**txnrd3, thioredoxin-disulfide reductase, Xenopus tropicalis**

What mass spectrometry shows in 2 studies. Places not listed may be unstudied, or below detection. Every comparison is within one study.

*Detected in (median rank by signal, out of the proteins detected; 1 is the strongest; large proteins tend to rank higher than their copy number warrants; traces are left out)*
  toe tip  #340 of 2300 (1 study)
  back skin  #640 of 2100 (1 study)
  toe tip with claw  #700 of 2100 (1 study)
  embryo  #1200 of 1900 (1 study)

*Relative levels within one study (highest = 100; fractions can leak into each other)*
  toe tip 100, back skin 39, toe tip with claw 34

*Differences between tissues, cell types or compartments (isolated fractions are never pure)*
  clawless outer toe tips vs back skin — Xenopus tropicalis — 2.3× higher (n=3)